Mus musculus Hba-a2 Putative uncharacterized protein

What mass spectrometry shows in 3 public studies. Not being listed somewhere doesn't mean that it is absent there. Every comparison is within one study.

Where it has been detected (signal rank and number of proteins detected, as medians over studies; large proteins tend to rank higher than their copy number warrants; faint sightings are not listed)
* pancreatic ductal adenocarcinoma xenograft (Homo sapiens with Mus musculus)	no. 7 of 2800 (1 study)

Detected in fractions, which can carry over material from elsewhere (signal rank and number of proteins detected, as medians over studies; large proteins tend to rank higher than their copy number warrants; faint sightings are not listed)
* brain microvessels, microvascular fragments	no. 22 of 9100 (1 study)
* retina, membranes	no. 230 of 1100 (1 study)